## Homo sapiens SYT10 Synaptotagmin-10

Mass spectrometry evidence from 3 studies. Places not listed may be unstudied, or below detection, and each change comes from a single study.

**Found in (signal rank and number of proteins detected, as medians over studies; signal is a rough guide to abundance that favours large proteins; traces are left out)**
- THP-1 cells [no. 3500 of 6400 (1 study)]

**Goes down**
- human HCC827 lung adenocarcinoma cells | gefitinib-resistant HCC827/GR vs parental HCC827 | 1.5x (n=3)
- human UM-Chor1 chordoma cells expressing Cas9 | TBXT-inhibiting DARPin D4 vs control DARPin E3_5, both with IGFBP3 knockout | 3.3x (n=3)